# Fusobacterium nucleatum culture metabolites at 48 h versus 6 h in CHG medium

Fusobacterium nucleatum is an anaerobe of the mouth and gut that obtains energy mainly by fermenting amino acids such as glutamate, lysine, histidine and serine. It was grown in CHG medium, a supplemented brain heart infusion. Whole cultures taken at 6 h and 48 h were compared by hydrophilic-interaction LC-MS.

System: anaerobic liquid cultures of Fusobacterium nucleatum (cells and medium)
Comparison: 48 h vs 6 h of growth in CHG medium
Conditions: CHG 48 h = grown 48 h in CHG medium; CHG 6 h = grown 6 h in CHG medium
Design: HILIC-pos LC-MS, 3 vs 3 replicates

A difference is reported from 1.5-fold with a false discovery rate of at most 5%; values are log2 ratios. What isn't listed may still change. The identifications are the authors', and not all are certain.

Of 273 compounds compared, 14 were higher and 52 lower in “CHG 48 h” than in “CHG 6 h”.

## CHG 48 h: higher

| metabolite | log2 fold change | consistent replicates | q |
| --- | --- | --- | --- |
| N1-Methyl-2-pyridone-5-carboxamide | +4.8 | 3/3 | 6e-07 |
| m-Coumaric acid | +4.4 | 3/3 | 6e-09 |
| N-Acetylphenylalanine | +2.6 | 3/3 | 7e-08 |
| N-Acetylleucine | +2.5 | 3/3 | 2e-08 |
| N-Acetylvaline | +2.4 | 3/3 | 2e-07 |
| N-Acetyltryptophan | +2.2 | 3/3 | 1e-06 |
| Putrescine | +2.1 | 3/3 | 3e-07 |
| N-Acetylmethionine | +1.9 | 3/3 | 3e-07 |
| Cyclohexylamine | +1.9 | 3/3 | 0.0006 |
| Aminoisobutyric acid | +1.6 | 3/3 | 3e-07 |
| Deoxycytidine | +1.0 | 3/3 | 6e-05 |
| Cytosine | +1.0 | 3/3 | 3e-06 |
| Alanine | +0.8 | 3/3 | 3e-06 |
| Gly-Asp | +0.6 | 3/3 | 6e-05 |

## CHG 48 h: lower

| metabolite | log2 fold change | consistent replicates | q |
| --- | --- | --- | --- |
| Glycerophosphocholine | -7.5 | 3/3 | 1e-07 |
| Serine | -7.2 | 3/3 | 6e-07 |
| Lysine | -7.0 | 3/3 | 1e-06 |
| Glutamic acid | -6.7 | 3/3 | 2e-08 |
| Asp-Val | -6.4 | 3/3 | 2e-07 |
| Histidine | -6.0 | 3/3 | 4e-08 |
| N-Acetylhistidine | -5.6 | 3/3 | 5e-05 |
| Threonine | -5.1 | 3/3 | 4e-09 |
| Phe-Leu | -4.5 | 3/3 | 3e-07 |
| Pyroglutamic acid | -4.4 | 3/3 | 4e-09 |
| Urocanic acid | -4.1 | 3/3 | 3e-07 |
| Phe-Phe | -4.1 | 3/3 | 4e-09 |
| Ile-Lys | -4.0 | 3/3 | 3e-07 |
| Asparagine | -3.9 | 3/3 | 4e-09 |
| Gln-Phe | -3.9 | 3/3 | 0.0007 |
| Val-Arg | -3.3 | 3/3 | 6e-09 |
| Val-Lys | -3.2 | 3/3 | 6e-09 |
| Phe-Arg | -2.8 | 3/3 | 3e-06 |
| Aspartic acid | -2.1 | 3/3 | 3e-06 |
| Ser-Lys | -1.9 | 3/3 | 7e-07 |
| Lysyl-Glycine | -1.8 | 3/3 | 3e-07 |
| Phe-Trp | -1.6 | 3/3 | 2e-07 |
| Asparaginyl-Lysine | -1.5 | 3/3 | 2e-06 |
| Pterin | -1.5 | 3/3 | 2e-05 |
| Hexose | -1.5 | 3/3 | 0.0005 |
| Isoleucyl-Phenylalanine | -1.4 | 3/3 | 2e-06 |
| Ile-Ile | -1.4 | 3/3 | 1e-06 |
| Trp-Phe | -1.3 | 3/3 | 1e-05 |
| Gly-Arg | -1.2 | 3/3 | 1e-06 |
| Met-Ile | -1.1 | 3/3 | 2e-06 |
| Methionyl-Valine | -1.1 | 3/3 | 1e-06 |
| Met-Phe | -1.1 | 3/3 | 1e-05 |
| N-Acetylaspartic acid | -1.0 | 3/3 | 0.0002 |
| Ile-Trp | -1.0 | 3/3 | 2e-06 |
| Thiamine | -1.0 | 3/3 | 1e-06 |
| Thr-Arg | -0.9 | 3/3 | 2e-06 |
| Arginyl-alanine | -0.9 | 3/3 | 2e-06 |
| Ile-Val | -0.9 | 3/3 | 2e-06 |
| Thr-Lys | -0.9 | 3/3 | 3e-06 |
| Trp-Ile | -0.8 | 3/3 | 2e-05 |
| Methionine | -0.8 | 3/3 | 6e-06 |
| Val-Phe | -0.8 | 3/3 | 4e-06 |
| Hippuric acid | -0.7 | 3/3 | 0.004 |
| Ile-Met | -0.7 | 3/3 | 9e-06 |
| Alanyl-lysine | -0.7 | 3/3 | 1e-05 |
| Glutamine | -0.6 | 3/3 | 1e-05 |
| Pro-His | -0.6 | 3/3 | 4e-05 |
| N-Acetylglutamic acid | -0.6 | 3/3 | 0.0002 |
| N-Monomethylarginine | -0.6 | 3/3 | 1e-05 |
| Trp-Tyr | -0.6 | 3/3 | 0.0009 |
| N-Acetylserine | -0.6 | 3/3 | 0.0005 |
| His-Phe | -0.6 | 3/3 | 2e-05 |

Glutamate, lysine, serine, histidine and threonine are depleted by roughly 30- to 150-fold, matching the amino acids that this organism ferments. Urocanic acid, the first intermediate of histidine breakdown, also falls. Glycerophosphocholine shows the largest drop, while putrescine and several N-acetylated amino acids accumulate.